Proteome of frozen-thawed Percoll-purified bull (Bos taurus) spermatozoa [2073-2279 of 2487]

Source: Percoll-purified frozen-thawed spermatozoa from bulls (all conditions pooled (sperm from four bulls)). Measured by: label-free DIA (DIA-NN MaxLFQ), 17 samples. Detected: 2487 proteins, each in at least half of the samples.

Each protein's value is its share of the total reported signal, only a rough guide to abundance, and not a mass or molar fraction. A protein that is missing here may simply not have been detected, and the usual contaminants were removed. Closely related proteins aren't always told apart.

| symbol | description | amount (ppm) | seen in |
| --- | --- | --- | --- |
| SCYL2 | SCY1-like protein 2 | 7.7 | 15/17 |
| GLG1 | Golgi apparatus protein 1 | 7.7 | 16/17 |
| F1MHQ7 |  | 7.7 | 11/17 |
| GCLC | Glutamate--cysteine ligase | 7.6 | 12/17 |
| ABHD2 | Monoacylglycerol lipase ABHD2 | 7.6 | 16/17 |
| WFDC2 | WAP four-disulfide core domain protein 2 | 7.6 | 15/17 |
| GFPT1 | Glutamine--fructose-6-phosphate aminotransferase [isomerizing] 1 | 7.6 | 14/17 |
| CENPV | Centromere protein V | 7.6 | 15/17 |
| C6H4orf17 | Chromosome 6 C4orf17 homolog | 7.5 | 15/17 |
| HEATR9 |  | 7.5 | 14/17 |
| PNPLA6 | Patatin like phospholipase domain containing 6 | 7.5 | 14/17 |
| PM20D1 | N-fatty-acyl-amino acid synthase/hydrolase PM20D1 | 7.4 | 16/17 |
| ME3 | Malic enzyme | 7.4 | 14/17 |
| USP5 | Ubiquitin carboxyl-terminal hydrolase | 7.3 | 14/17 |
| GGPS1 | Geranylgeranyl pyrophosphate synthase | 7.3 | 16/17 |
| ATP8B2 | Phospholipid-transporting ATPase | 7.2 | 15/17 |
| STAT4 | Signal transducer and activator of transcription | 7.2 | 14/17 |
| PLPP1 | Phospholipid phosphatase 1 | 7.2 | 17/17 |
| PRKCQ | Protein kinase C | 7.2 | 14/17 |
| IFT25 | Intraflagellar transport protein 25 homolog | 7.2 | 14/17 |
| PPM1J | Protein phosphatase, Mg2+/Mn2+ dependent 1J | 7.2 | 15/17 |
| THYN1 | Thymocyte nuclear protein 1 | 7.1 | 14/17 |
| NAPEPLD | N-acyl-phosphatidylethanolamine-hydrolyzing phospholipase D | 7.1 | 16/17 |
| FAH | Fumarylacetoacetase | 7.1 | 16/17 |
| TPRG1L | Tumor protein p63-regulated gene 1-like protein | 7.1 | 16/17 |
| WDR37 | WD repeat-containing protein 37 | 7.1 | 17/17 |
| SEC63 | SEC63 homolog, protein translocation regulator | 7.1 | 16/17 |
| LOC528518 | Alpha-mannosidase | 7.1 | 11/17 |
| ADRM1 | Proteasomal ubiquitin receptor ADRM1 | 7.1 | 16/17 |
| CRKL |  | 7.1 | 12/17 |
| CSTB | Cystatin-B | 7 | 16/17 |
| PDK1 | Protein-serine/threonine kinase | 7 | 11/17 |
| HSPA1B/HSPA1A | Heat shock 70 kDa protein 1B | 7 | 15/17 |
| SUGP1 | SURP and G-patch domain-containing protein 1 | 7 | 17/17 |
| CLEC16A | C-type lectin domain containing 16A | 7 | 15/17 |
| DNAJC30 | DnaJ homolog subfamily C member 30, mitochondrial | 7 | 16/17 |
| PRDX2 | Peroxiredoxin-2 | 7 | 11/17 |
| PIWIL1 | Piwi-like protein 1 | 6.9 | 15/17 |
| ARGLU1 | Arginine and glutamate-rich protein 1 | 6.9 | 14/17 |
| RPL11 | Large ribosomal subunit protein uL5 | 6.9 | 17/17 |
| LRRC59 | Leucine-rich repeat-containing protein 59 | 6.9 | 13/17 |
| GGCT | Gamma-glutamylcyclotransferase | 6.9 | 11/17 |
| SRPRB | Signal recognition particle receptor subunit beta | 6.9 | 17/17 |
| IL6ST | Interleukin 6 cytokine family signal transducer | 6.9 | 16/17 |
| AGO2 | Protein argonaute-2 | 6.9 | 17/17 |
| RAD23A/RAD23B | UV excision repair protein RAD23 homolog A | 6.9 | 13/17 |
| NSUN7 | NOP2/Sun RNA methyltransferase family member 7 | 6.8 | 17/17 |
| PICALM |  | 6.8 | 17/17 |
| PLS3 | Plastin-3 | 6.8 | 12/17 |
| SCGB2A2 |  | 6.8 | 15/17 |
| MTARC2 | Mitochondrial amidoxime reducing component 2 | 6.8 | 13/17 |
| NDUFAB1 | Acyl carrier protein, mitochondrial | 6.8 | 14/17 |
| PAFAH1B1 | Platelet-activating factor acetylhydrolase IB subunit beta | 6.8 | 17/17 |
| CALR | Calreticulin | 6.8 | 17/17 |
| DEFB110 | Defensin beta 110 | 6.8 | 16/17 |
| PDCD5 | Programmed cell death protein 5 | 6.8 | 16/17 |
| RPL23A | Large ribosomal subunit protein uL23 | 6.8 | 12/17 |
| ATP6AP2 | Renin receptor | 6.8 | 13/17 |
| MFF | Mitochondrial fission factor | 6.8 | 16/17 |
| RPS2 | Small ribosomal subunit protein uS5 | 6.7 | 17/17 |
| VPS18 | Vacuolar protein sorting-associated protein 18 homolog | 6.7 | 16/17 |
| RPS5 | Small ribosomal subunit protein uS7 | 6.7 | 14/17 |
| FAM221A | Protein FAM221A | 6.7 | 16/17 |
| FAHD1 | Oxaloacetate tautomerase FAHD1, mitochondrial | 6.7 | 13/17 |
| LRRC47 | Leucine-rich repeat-containing protein 47 | 6.6 | 14/17 |
| ABHD14B | Putative protein-lysine deacylase ABHD14B | 6.6 | 15/17 |
| CHKB | Ethanolamine kinase | 6.5 | 17/17 |
| AFAP1 | Actin filament-associated protein 1 | 6.5 | 13/17 |
| YPEL2 | Protein yippee-like 2 | 6.5 | 17/17 |
| ARHGEF6 | Rac/Cdc42 guanine nucleotide exchange factor 6 | 6.5 | 10/17 |
| CUL4B | Cullin-4B | 6.5 | 17/17 |
| TMED10 | Transmembrane emp24 domain-containing protein 10 | 6.4 | 15/17 |
| PRNP | Major prion protein | 6.4 | 15/17 |
| DRG1 | Developmentally-regulated GTP-binding protein 1 | 6.4 | 15/17 |
| DDHD1 | Phospholipase DDHD1 | 6.4 | 14/17 |
| SIRT2 | NAD-dependent protein deacetylase sirtuin-2 | 6.4 | 15/17 |
| SFXN1 | Sideroflexin-1 | 6.4 | 16/17 |
| RNASE13 | RNASE13 protein | 6.4 | 9/17 |
| CFAP221 |  | 6.4 | 12/17 |
| SESN3 | Sestrin 3 | 6.3 | 13/17 |
| F1MDL7 | Coiled-coil domain containing 187 | 6.3 | 12/17 |
| IQCK | IQ motif containing K | 6.2 | 17/17 |
| AP4S1 | AP-4 complex subunit sigma-1 | 6.2 | 11/17 |
| CNP | 2',3'-cyclic-nucleotide 3'-phosphodiesterase | 6.2 | 17/17 |
| ACSL1 | Long-chain-fatty-acid--CoA ligase | 6.2 | 9/17 |
| ARPC2 | Actin-related protein 2/3 complex subunit 2 | 6.2 | 15/17 |
| TSTD3 | Sulfurtransferase | 6.2 | 15/17 |
| NLN | Neurolysin, mitochondrial | 6.2 | 14/17 |
| TPM3/TPM1 | Tropomyosin alpha-3 chain | 6.2 | 14/17 |
| ZNF282 | Zinc finger protein 282 | 6.1 | 14/17 |
| SFXN4 | Sideroflexin-4 | 6.1 | 17/17 |
| ENOPH1 | Enolase-phosphatase E1 | 6.1 | 14/17 |
| CPOX | Oxygen-dependent coproporphyrinogen-III oxidase, mitochondrial | 6.1 | 17/17 |
| KCNU1 |  | 6 | 13/17 |
| LOC100295687 | Glutathione S-transferase | 6 | 15/17 |
| C23H6orf136 | Chromosome 23 C6orf136 homolog | 6 | 17/17 |
| C2H2orf69 | Chromosome 2 C2orf69 homolog | 6 | 15/17 |
| NDUFAF4 | NADH dehydrogenase [ubiquinone] 1 alpha subcomplex assembly factor 4 | 6 | 13/17 |
| NTPCR | Cancer-related nucleoside-triphosphatase homolog | 6 | 14/17 |
| TIMM13 | Mitochondrial import inner membrane translocase subunit | 6 | 11/17 |
| SSC4D | Scavenger receptor cysteine rich family member with 4 domains | 6 | 16/17 |
| PASK | PAS domain-containing serine/threonine-protein kinase | 6 | 14/17 |
| DPY30 | Protein dpy-30 homolog | 5.9 | 10/17 |
| RNASE10 | Inactive ribonuclease-like protein 10 | 5.9 | 12/17 |
| UROD | Uroporphyrinogen decarboxylase | 5.9 | 16/17 |
| PACS1 |  | 5.9 | 15/17 |
| ADCY10 | Adenylate cyclase 10 | 5.9 | 12/17 |
| PABPC1 | Polyadenylate-binding protein 1 | 5.9 | 16/17 |
| LRRC1 | Leucine-rich repeat-containing protein 1 | 5.8 | 11/17 |
| HOOK1 | Hook microtubule tethering protein 1 | 5.8 | 15/17 |
| GALNT3 | Polypeptide N-acetylgalactosaminyltransferase | 5.8 | 11/17 |
| TOMM70 | Mitochondrial import receptor subunit TOM70 | 5.8 | 11/17 |
| RNASET2 | Ribonuclease T2 | 5.8 | 14/17 |
| RTN4IP1 | NAD(P)H oxidoreductase RTN4IP1, mitochondrial | 5.8 | 14/17 |
| HSD17B4 | Peroxisomal multifunctional enzyme type 2 | 5.7 | 14/17 |
| SCAMP2 | Secretory carrier-associated membrane protein | 5.7 | 15/17 |
| SHCBP1L | Testicular spindle-associated protein SHCBP1L | 5.7 | 16/17 |
| ABCB10 | ATP binding cassette subfamily B member 10 | 5.7 | 15/17 |
| EIF3M | Eukaryotic translation initiation factor 3 subunit M | 5.7 | 14/17 |
| NAP1L4 | Nucleosome assembly protein 1-like 4 | 5.7 | 16/17 |
| LAP | Lingual antimicrobial peptide | 5.7 | 11/17 |
| CSN1S1 | Alpha-S1-casein | 5.6 | 15/17 |
| ERP29 | Endoplasmic reticulum resident protein 29 | 5.6 | 10/17 |
| QRSL1 | Glutamyl-tRNA(Gln) amidotransferase subunit A, mitochondrial | 5.6 | 13/17 |
| GOSR2 | Golgi SNAP receptor complex member 2 | 5.6 | 13/17 |
| AARS1 | Alanine--tRNA ligase | 5.6 | 16/17 |
| ARL13B | ADP ribosylation factor like GTPase 13B | 5.6 | 16/17 |
| BTBD17 | BTB domain containing 17 | 5.5 | 15/17 |
| WDR87 | WD repeat domain 87 | 5.5 | 17/17 |
| SACM1L | Phosphatidylinositol-3-phosphatase SAC1 | 5.5 | 15/17 |
| PRKAG1 | 5'-AMP-activated protein kinase subunit gamma-1 | 5.5 | 16/17 |
| ABCC1 | Multidrug resistance-associated protein 1 | 5.5 | 14/17 |
| CAPZA1 | F-actin-capping protein subunit alpha-1 | 5.5 | 14/17 |
| TAGLN2 | Transgelin-2 | 5.5 | 12/17 |
| C17H4orf51 | Chromosome 4 open reading frame 51 | 5.5 | 17/17 |
| PFAS |  | 5.5 | 13/17 |
| ST6GALNAC1 | alpha-N-acetylgalactosaminide alpha-2,6-sialyltransferase | 5.5 | 15/17 |
| TM9SF2 | Transmembrane 9 superfamily member | 5.4 | 15/17 |
| PGM2 |  | 5.4 | 14/17 |
| RRBP1 | Ribosome-binding protein 1 | 5.4 | 17/17 |
| C9H6orf118 | Chromosome 9 C6orf118 homolog | 5.4 | 12/17 |
| C5H12orf60 | Chromosome 5 C12orf60 homolog | 5.4 | 17/17 |
| PTGR1 | Prostaglandin reductase 1 | 5.4 | 15/17 |
| PRKAG2 | Protein kinase AMP-activated non-catalytic subunit gamma 2 | 5.3 | 10/17 |
| FAU | Small ribosomal subunit protein eS30 | 5.3 | 11/17 |
| CST3 | Cystatin-C | 5.3 | 15/17 |
| TXNDC2 |  | 5.3 | 14/17 |
| HOATZ | Cilia- and flagella-associated protein HOATZ | 5.3 | 17/17 |
| CLUAP1 | Clusterin associated protein 1 | 5.3 | 13/17 |
| TRIM36 | RING-type E3 ubiquitin transferase | 5.3 | 13/17 |
| SNX3 | Sorting nexin-3 | 5.2 | 14/17 |
| RAB7A | Ras-related protein Rab-7a | 5.2 | 14/17 |
| SNRPD3 | Small nuclear ribonucleoprotein Sm D3 | 5.2 | 12/17 |
| ACOT11 |  | 5.2 | 17/17 |
| HSPA13 | Heat shock 70 kDa protein 13 | 5.2 | 12/17 |
| SNX6 | Sorting nexin | 5.2 | 14/17 |
| ABHD5 | 1-acylglycerol-3-phosphate O-acyltransferase ABHD5 | 5.1 | 11/17 |
| EXOG | Nuclease EXOG, mitochondrial | 5.1 | 11/17 |
| MON2 | Protein MON2 homolog | 5.1 | 14/17 |
| SUGT1 | Protein SGT1 homolog | 5.1 | 11/17 |
| MYDGF | Myeloid-derived growth factor | 5.1 | 14/17 |
| SPATA33 | Spermatosis associated 33 | 5.1 | 15/17 |
| ANXA11 | Annexin A11 | 5.1 | 14/17 |
| PHAF1 | Phagosome assembly factor 1 | 5.1 | 13/17 |
| CSN2 | Beta-casein | 5.1 | 10/17 |
| PIP4K2B | 1-phosphatidylinositol-5-phosphate 4-kinase | 5.1 | 17/17 |
| PEPD | Xaa-Pro dipeptidase | 5 | 13/17 |
| NUBP2 | Cytosolic Fe-S cluster assembly factor NUBP2 | 5 | 11/17 |
| EDC4 | Enhancer of mRNA-decapping protein 4 | 5 | 14/17 |
| SNRPD2 | Small nuclear ribonucleoprotein Sm D2 | 5 | 13/17 |
| COPZ1 | Coatomer subunit zeta-1 | 5 | 11/17 |
| MAN1B1 | alpha-1,2-Mannosidase | 5 | 12/17 |
| DNAJB11 | DnaJ homolog subfamily B member 11 | 5 | 12/17 |
| AIMP1 |  | 5 | 12/17 |
| HSPB1 | Heat shock protein beta-1 | 5 | 10/17 |
| ARFIP1 | ADP ribosylation factor interacting protein 1 | 4.9 | 13/17 |
| PFDN4 | Prefoldin subunit 4 | 4.9 | 14/17 |
| BUB3 | Mitotic checkpoint protein BUB3 | 4.9 | 14/17 |
| EIF3L | Eukaryotic translation initiation factor 3 subunit L | 4.8 | 17/17 |
| AP2M1 | AP-2 complex subunit mu | 4.8 | 10/17 |
| H1-9 | H1.9 linker histone | 4.8 | 13/17 |
| DPYSL2 | Dihydropyrimidinase-related protein 2 | 4.8 | 17/17 |
| MGAM | Maltase-glucoamylase 2 (putative) | 4.8 | 15/17 |
| EIF3D | Eukaryotic translation initiation factor 3 subunit D | 4.8 | 14/17 |
| ADAM20 |  | 4.7 | 15/17 |
| PSME2 | Proteasome activator complex subunit 2 | 4.7 | 17/17 |
| UBE2N | Ubiquitin-conjugating enzyme E2 N | 4.7 | 15/17 |
| VARS1 | Valine--tRNA ligase | 4.7 | 15/17 |
| TMEM191C | Transmembrane protein 191C | 4.7 | 12/17 |
| IFT27 | Intraflagellar transport protein 27 homolog | 4.7 | 16/17 |
| LOC785933 | Transporter | 4.7 | 13/17 |
| VNN2 | Vanin 2 | 4.6 | 15/17 |
| DUSP28 | Dual specificity phosphatase 28 | 4.6 | 12/17 |
| ABHD1 | Protein ABHD1 | 4.6 | 11/17 |
| ANXA6 | Annexin A6 | 4.6 | 14/17 |
| ENTR1 | Endosome-associated-trafficking regulator 1 | 4.6 | 17/17 |
| EIF2S1 | Eukaryotic translation initiation factor 2 subunit 1 | 4.5 | 13/17 |
| VBP1 | Prefoldin subunit 3 | 4.5 | 12/17 |
| ATPAF2 | ATP synthase mitochondrial F1 complex assembly factor 2 | 4.5 | 13/17 |
| STPG2 | Sperm tail PG-rich repeat containing 2 | 4.5 | 15/17 |
| RDH13 | NADP-retinol dehydrogenase | 4.4 | 14/17 |
| RBBP4 | Histone-binding protein RBBP4 | 4.4 | 15/17 |
| ACADL | Long-chain specific acyl-CoA dehydrogenase, mitochondrial | 4.4 | 13/17 |
| PPP1R2 | Protein phosphatase inhibitor 2 | 4.4 | 14/17 |
| GSPT2 | G1 to S phase transition 2 | 4.4 | 16/17 |
| LOC616722 | IRG-type G domain-containing protein | 4.4 | 14/17 |
| CHP1 | Calcineurin B homologous protein 1 | 4.4 | 13/17 |